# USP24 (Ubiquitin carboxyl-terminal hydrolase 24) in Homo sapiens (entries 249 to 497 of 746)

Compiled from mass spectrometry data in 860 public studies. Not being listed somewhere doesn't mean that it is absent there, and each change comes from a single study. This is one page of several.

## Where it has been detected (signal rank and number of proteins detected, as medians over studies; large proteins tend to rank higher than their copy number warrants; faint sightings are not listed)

umbilical vein endothelial cells | rank 2200 of 5900 (3 studies, 790 to 3700)
enteroids | rank 2300 of 6300 (1 study)
neural stem cells | rank 2600 of 8400 (2 studies, 2500 to 2800)
KGN cells | rank 1800 of 4100 (3 studies, 1200 to 2900)
EGI-1 cells | rank 2200 of 5800 (1 study)
cancer cell lines | rank 2400 of 6900 (2 studies, 1400 to 3400)
RC-K8 cells | rank 2600 of 7800 (1 study)
ABC-1 cells | rank 1700 of 3300 (1 study)
NCI-H1975 cells | rank 2600 of 7900 (1 study)
BJ-5ta cells | rank 2400 of 6400 (1 study)
hematopoietic stem cells | rank 1700 of 3500 (1 study)
92-1 cells | rank 1600 of 2900 (1 study)
skin mast cells | rank 1600 of 2900 (1 study)
skin | rank 2100 of 5000 (2 studies, 1800 to 2500)
cancer-associated fibroblasts | rank 2400 of 6700 (2 studies, 1800 to 3000)
UPMD2 cells | rank 1700 of 3200 (1 study)
cerebral organoids | rank 2300 of 6100 (6 studies, 2300 to 2800)
lymphoma cell lines | rank 2900 of 9100 (1 study)
HT-1080 cells | rank 2100 of 5000 (5 studies, 1500 to 3400)
HT-29 cells | rank 2700 of 8300 (4 studies, 1600 to 4300)
peripheral blood leukemia cells | rank 2300 of 5600 (3 studies, 2100 to 2800)
HCT116 cells | rank 2500 of 6700 (18 studies, middle half 1800 to 3500)
A549 cells (Homo sapiens with Influenza A virus) | rank 2500 of 7100 (4 studies, 1300 to 3000)
SH-SY5Y cells | rank 2600 of 7500 (11 studies, middle half 2100 to 3300)
CD34+ bone marrow cells | rank 1900 of 4100 (1 study)
skeletal muscle | rank 1800 of 3700 (6 studies, 1000 to 2100)
JHOC-5 cells | rank 2500 of 6900 (2 studies, 2000 to 3100)
CD4+ T cells | rank 2700 of 7700 (3 studies, 1900 to 5300)
synovial fibroblasts | rank 2400 of 6000 (1 study)
triple-negative breast cancer cells | rank 1500 of 2300 (1 study)
cultured adipocytes | rank 2400 of 6000 (1 study)
differentiated neural progenitor cells | rank 2400 of 5900 (1 study)
LX-2 cells | rank 2600 of 7300 (2 studies, 2300 to 2900)
adipose tissue mast cells | rank 1700 of 3000 (1 study)
intestine | rank 1600 of 2600 (1 study)
blood neutrophils | rank 2000 of 4000 (7 studies, 760 to 2600)
BT-474 cells | rank 2400 of 5800 (4 studies, 940 to 3800)
HFF-1 cells (Homo sapiens with Monkeypox virus) | rank 1700 of 3000 (1 study)
pancreatic tumor | rank 2800 of 8200 (2 studies, 1900 to 3800)
pluripotent stem cell-derived neurons | rank 2000 of 4100 (1 study)
pancreatic stroma | rank 2300 of 5300 (1 study)
monocyte-derived macrophages | rank 2400 of 5700 (3 studies, 2100 to 2900)
Calu-3 cells (Homo sapiens with Severe acute respiratory syndrome coronavirus 2) | rank 2700 of 7400 (4 studies, 1100 to 3100)
liver spheroids | rank 2400 of 5900 (1 study)
endothelial colony forming cells | rank 2900 of 8300 (1 study)
colon mucosa | rank 2000 of 4100 (2 studies)
N/TERT keratinocytes | rank 2200 of 4700 (1 study)
esophagus | rank 2400 of 5900 (2 studies, 2100 to 2800)
thymus | rank 1800 of 3100 (1 study)
lung | rank 2700 of 7300 (4 studies, 1800 to 3900)
SW480 cells | rank 2700 of 7400 (6 studies, 2400 to 4700)
hippocampal graft (Homo sapiens with Mus musculus) | rank 2800 of 7600 (1 study)
hepatocyte spheroids | rank 1800 of 3400 (2 studies, 1400 to 2300)
Caco-2 cells (Homo sapiens with Severe acute respiratory syndrome coronavirus 2) | rank 2500 of 6300 (2 studies, 2000 to 3100)
OVCAR-8 cells | rank 2500 of 6300 (2 studies, 1400 to 3700)
SW1710 cells | rank 1600 of 2500 (1 study)
tumor | rank 2500 of 6200 (1 study)
lung microvascular endothelial cells | rank 2200 of 4600 (1 study)
pancreatic duct-like organoids | rank 2300 of 5200 (2 studies, 2200 to 2400)
hepatocytes | rank 2200 of 4600 (4 studies, 1200 to 3300)
MCF7 and T47D cells | rank 2800 of 7400 (1 study)
hepatic progenitor cells | rank 1900 of 3400 (1 study)
Huh1 cells | rank 2500 of 5900 (2 studies, 820 to 4100)
iPSC-derived dopaminergic neurons | rank 3000 of 8800 (1 study)
RPTEC/TERT1 cells | rank 2100 of 4000 (1 study)
meibomian gland carcinoma cells | rank 2000 of 3800 (1 study)
neutrophils | rank 1900 of 3200 (3 studies, 1800 to 2700)
KM12L4a cells | rank 2500 of 5600 (1 study)
glioma stem cells | rank 2800 of 7000 (3 studies, 2400 to 3300)
TT cells | rank 3000 of 8100 (1 study)
BxPC-3 cells | rank 1900 of 3400 (2 studies)
H1299 cells | rank 2900 of 7500 (2 studies, 2600 to 3100)
OCI cells | rank 1800 of 2900 (1 study)
exocrine pancreas parenchyma | rank 2500 of 5900 (1 study)
PC-3 cells | rank 2500 of 5800 (10 studies, middle half 2000 to 3400)
H9 embryonic stem cells | rank 2200 of 4600 (1 study)
CA1 region of hippocampus | rank 2400 of 5300 (1 study)
colorectal tumor | rank 3000 of 8000 (2 studies, 2600 to 3300)
hepatic stellate cells | rank 2700 of 6400 (1 study)
metastatic pancreatic ductal adenocarcinoma tumor | rank 2800 of 7000 (1 study)
A375 cells | rank 2600 of 6000 (12 studies, middle half 1700 to 2800)
KM12C cells | rank 2700 of 6800 (1 study)
Ishikawa cells | rank 2400 of 5400 (2 studies, 2200 to 2700)
A549 cells | rank 2800 of 7100 (20 studies, middle half 2100 to 3300)
adipocytes | rank 2000 of 3700 (2 studies, 1400 to 2600)
OKF6/TERT1 cells | rank 2200 of 4100 (1 study)
iPSC-derived podocytes | rank 2000 of 3400 (1 study)
Hs 578T cells | rank 2500 of 5600 (2 studies, 1900 to 3100)
SNU-387 cells | rank 2700 of 6300 (2 studies, 1100 to 4200)
T cells | rank 2200 of 4400 (5 studies, 2100 to 2800)
liver | rank 2400 of 4900 (11 studies, middle half 1700 to 2600)
dermal fibroblasts | rank 2600 of 5800 (6 studies, 1700 to 3800)
colorectal cancer organoids | rank 2700 of 6300 (2 studies, 2100 to 3200)
myocardium | rank 1800 of 2800 (1 study)
glioblastoma cells | rank 2800 of 6800 (4 studies, 1500 to 4000)
ovarian tumor | rank 2900 of 7300 (3 studies, 2600 to 3900)
mature monocyte-derived dendritic cells | rank 2100 of 3800 (1 study)
mammary epithelial and breast cancer cell lines | rank 2200 of 4300 (1 study)
A1847 cells | rank 2300 of 4400 (1 study)
H460 cells | rank 2800 of 6500 (1 study)
H4 cells | rank 2400 of 5100 (1 study)
U251 cells | rank 2800 of 6600 (2 studies, 2200 to 3400)
Ramos cells | rank 2800 of 6600 (3 studies, 2100 to 3500)
medulloblastoma | rank 3000 of 7700 (2 studies, 2800 to 3200)
MEG-01 cells | rank 2900 of 7300 (2 studies, 2500 to 3400)
hepatocyte-like cells | rank 2000 of 3300 (1 study)
SU.86.86 cells | rank 3100 of 7900 (1 study)
colon goblet cells | rank 2800 of 6800 (1 study)
hESC-derived organoids | rank 3000 of 7200 (1 study)
NB1 cells | rank 3200 of 8300 (2 studies, 2400 to 4000)
LS174T cells | rank 2700 of 6000 (1 study)
A549 cells (Homo sapiens with Human adenovirus C serotype 5) | rank 2600 of 5600 (1 study)
MelJuSo cells | rank 2900 of 6700 (1 study)
22Rv1 cells | rank 2800 of 6300 (4 studies, 1900 to 3600)
RD cells | rank 3100 of 7700 (2 studies, 2800 to 3400)
SK-N-BE(2) cells (Homo sapiens with Human alphaherpesvirus 3) | rank 2600 of 5600 (1 study)
HEL cells | rank 2600 of 5500 (1 study)
HGEK-16 gingival keratinocytes (Homo sapiens with Aggregatibacter aphrophilus) | rank 2000 of 3300 (1 study)
LNCaP cells | rank 2800 of 6300 (5 studies, 1100 to 3700)
medulloblastoma tumor | rank 3200 of 8300 (1 study)
hippocampus | rank 2500 of 5000 (2 studies, 2000 to 3000)
PC-3 and PC-3M cells | rank 1800 of 2600 (1 study)
P12-ICHIKAWA cells | rank 2100 of 3300 (1 study)
intestinal organoid monolayers (Homo sapiens with microbial community) | rank 2900 of 6300 (1 study)
MCF-7 cells | rank 3000 of 7200 (13 studies, middle half 2500 to 4100)
THP-1 cells | rank 2800 of 6000 (11 studies, middle half 1700 to 3300)
ALL-SIL cells | rank 2100 of 3300 (1 study)
iPSC-derived cardiomyocytes | rank 2900 of 6500 (3 studies, 2900 to 3800)
mobilized peripheral blood CD34+ cells | rank 3300 of 8300 (1 study)
heart | rank 1900 of 2800 (1 study)
HGEK-16 gingival keratinocytes (Homo sapiens with Aggregatibacter actinomycetemcomitans) | rank 2100 of 3300 (1 study)
Panc-1 cells | rank 3000 of 6600 (5 studies, 850 to 3300)
prostate cancer cells | rank 3400 of 8400 (2 studies, 2200 to 4500)
OE33 cells | rank 2700 of 5500 (1 study)
BE(2)-C cells | rank 3200 of 7400 (1 study)
kidney tubules | rank 2600 of 5000 (1 study)
peripheral blood AML blasts | rank 2700 of 5500 (1 study)
right atrial appendage | rank 2300 of 3900 (1 study)
HUVEC | rank 3400 of 8500 (3 studies, 3200 to 3500)
EA.hy926 cells | rank 3300 of 7900 (2 studies, 2800 to 3800)
iPS cells | rank 3100 of 7100 (2 studies, 2500 to 3800)
HEK293 Flp-In cells | rank 3400 of 8400 (1 study)
OPM-2 cells | rank 3400 of 8100 (1 study)
JeKo-1 cells | rank 2800 of 5500 (1 study)
entorhinal cortex | rank 2600 of 4800 (1 study)
Burkitt lymphoma tumor | rank 2600 of 4900 (1 study)
EBC-1 cells | rank 3200 of 7100 (1 study)
H441 cells | rank 3300 of 7700 (2 studies, 2900 to 3700)
SK-N-BE(2) cells | rank 3000 of 6600 (2 studies, 2500 to 3600)
mature monocyte-derived dendritic cells (Homo sapiens with human herpesvirus 2) | rank 2300 of 3800 (1 study)
H4 neuroglioma cells | rank 2200 of 3500 (1 study)
monocyte-derived mature dendritic cells | rank 2400 of 3900 (1 study)
pericytes | rank 3100 of 6500 (1 study)
MFM223 and MDA-MB-231 cells | rank 3200 of 6900 (1 study)
NCI-H292 cells | rank 2900 of 6000 (1 study)
endothelial cells | rank 2500 of 4300 (1 study)
leukemic stem/progenitor cells | rank 3400 of 7800 (1 study)
skull | rank 2500 of 4200 (2 studies, 1500 to 3500)
Calu-3 cells | rank 3300 of 7400 (2 studies, 3200 to 3400)
HepG2 cells | rank 3200 of 7000 (16 studies, middle half 2200 to 3500)
patient-derived tumoroids | rank 3100 of 6600 (1 study)
KCNR cells | rank 3600 of 8700 (1 study)
Mast97 cells | rank 3600 of 8700 (1 study)
articular chondrocytes | rank 3300 of 7200 (1 study)
left ventricle | rank 2900 of 5600 (4 studies, 1600 to 3200)
143B cells | rank 2600 of 4500 (1 study)
Purkinje cells | rank 2300 of 3400 (1 study)
retinal pigment epithelium | rank 3300 of 7100 (1 study)
mature monocyte-derived dendritic cells (Homo sapiens with human herpesvirus 1) | rank 2400 of 3800 (1 study)
LOUCY cells | rank 2300 of 3600 (1 study)
brain | rank 2900 of 5700 (2 studies, 2800 to 3100)
cerebellum | rank 2400 of 3900 (1 study)
SiHa cells (Homo sapiens with Human papillomavirus type 16) | rank 2500 of 3900 (1 study)
dermal lymphatic endothelial cells | rank 2700 of 4600 (1 study)
liver endothelial cells | rank 3600 of 8400 (1 study)
A431 cells | rank 3500 of 8000 (2 studies, 3100 to 3900)
RPE1 cells | rank 2800 of 5100 (2 studies, 2700 to 2900)
monocyte-derived mature dendritic cells (Homo sapiens with Human alphaherpesvirus 1) | rank 2500 of 3900 (1 study)
intermediate monocytes | rank 2500 of 4100 (1 study)
keratinocytes | rank 2600 of 4200 (3 studies, 1800 to 3400)
HPAF-II cells | rank 2800 of 4900 (1 study)
OVCAR-3 cells | rank 3700 of 8700 (2 studies, 3300 to 4100)
chronic lymphocytic leukemia cells | rank 2500 of 4000 (2 studies, 2500 to 2600)
KM12 cells | rank 3000 of 5500 (2 studies, 2700 to 3200)
aortic endothelial cells | rank 3700 of 8600 (1 study)
gastric cancer cell lines | rank 3500 of 7500 (1 study)
lung tumor | rank 3300 of 6600 (3 studies, 2100 to 4500)
stem cell-derived cerebral organoids | rank 3000 of 5600 (1 study)
pelvis | rank 3000 of 5400 (1 study)
iPSC-derived astrocytes | rank 3400 of 6900 (3 studies, 2600 to 4100)
diffuse intrinsic pontine glioma cells | rank 2500 of 3800 (1 study)
imBMEP-A cells | rank 2400 of 3500 (1 study)
Huh7 xenograft tumor (Homo sapiens with Mus musculus) | rank 2700 of 4400 (1 study)
pericytes (Homo sapiens with Human immunodeficiency virus 1 with Severe acute respiratory syndrome coronavirus 2) | rank 3300 of 6500 (1 study)
BT40 cells | rank 2800 of 4600 (1 study)
blastocyst | rank 3100 of 5800 (1 study)
limbal epithelial stem cells | rank 2600 of 4100 (1 study)
brain endothelial cells | rank 3800 of 8500 (1 study)
cardiac endothelial cells | rank 3800 of 8400 (1 study)
colon | rank 2700 of 4400 (5 studies, 1600 to 3100)
DAOY cells | rank 3200 of 5900 (2 studies, 3100 to 3300)
pericytes (Homo sapiens with Severe acute respiratory syndrome coronavirus 2) | rank 3300 of 6500 (1 study)
monocyte-derived mature dendritic cells (Homo sapiens with Human alphaherpesvirus 2) | rank 2600 of 3900 (1 study)
DKFZ-BT40 cells | rank 3100 of 5600 (1 study)
RCC4 cells | rank 3300 of 6300 (1 study)
perirhinal cortex | rank 2900 of 4900 (1 study)
occipital artery | rank 2700 of 4200 (1 study)
NCI-H2030 cells | rank 3300 of 6200 (1 study)
THP-1 cells (Homo sapiens with Semliki Forest virus) | rank 2900 of 4900 (1 study)
lung endothelial cells | rank 3900 of 8500 (1 study)
iPSC-derived midbrain progenitor cells | rank 3400 of 6700 (1 study)
LP-1 cells | rank 3800 of 8100 (1 study)
blood outgrowth endothelial cells | rank 3800 of 8300 (1 study)
peripheral blood leukocytes | rank 2700 of 4100 (1 study)
pelvis bone marrow | rank 3100 of 5500 (1 study)
pancreatic islets | rank 3200 of 5800 (2 studies, 2600 to 3800)
telencephalic organoids | rank 3300 of 5900 (1 study)
left atrium | rank 3100 of 5300 (1 study)
CD4+ CAR-T cells | rank 3000 of 5100 (1 study)
bone marrow mesenchymal stromal cells | rank 3300 of 5800 (1 study)
Merkel cell carcinoma xenograft tumor (Homo sapiens with Mus musculus) | rank 4400 of 11000 (1 study)
AC16 cells | rank 3400 of 6500 (2 studies, 3400 to 3500)
HFF-1 cells | rank 3100 of 5400 (3 studies, 2100 to 3300)
DLD-1 cells | rank 4200 of 9300 (2 studies, 4100 to 4300)
low-grade serous ovarian carcinoma cell lines | rank 3200 of 5500 (1 study)
iPSC-derived endothelial cells | rank 3600 of 6700 (1 study)
DU145 cells | rank 3400 of 6200 (2 studies, 2700 to 4100)
prostate cancer organoids | rank 3700 of 7100 (1 study)
stem cell-derived islets | rank 3000 of 4700 (1 study)
bronchoalveolar lavage fluid | rank 3000 of 4600 (1 study)
head and neck squamous cell carcinoma tumor | rank 4200 of 9200 (1 study)
PEO1 cells | rank 3500 of 6300 (1 study)
vertebra | rank 3400 of 5700 (1 study)
kidney endothelial cells | rank 4100 of 8500 (1 study)
neural progenitor cells | rank 3800 of 7300 (3 studies, 3100 to 4200)
coronary artery endothelial cells | rank 3100 of 4800 (1 study)
SK-N-SH cells (Homo sapiens with Severe acute respiratory syndrome coronavirus 2) | rank 3000 of 4600 (1 study)
double-positive cells | rank 3400 of 5800 (1 study)
exocrine pancreas | rank 3700 of 6700 (1 study)
HBEC3-KT cells | rank 3100 of 4600 (1 study)
skull bone marrow | rank 3000 of 4300 (1 study)
CaOV3 cells | rank 3200 of 5000 (1 study)
right atrium | rank 3300 of 5200 (2 studies, 2900 to 3600)
skin organoid epidermis | rank 3800 of 7100 (1 study)
granulosa cells | rank 3200 of 5200 (2 studies, 2600 to 3900)
vertebra bone marrow | rank 3300 of 5400 (1 study)
kidney | rank 3100 of 4500 (3 studies, 1700 to 3200)
SEM cells | rank 4100 of 8100 (1 study)
DKFZ-BT66 cells | rank 3500 of 5700 (1 study)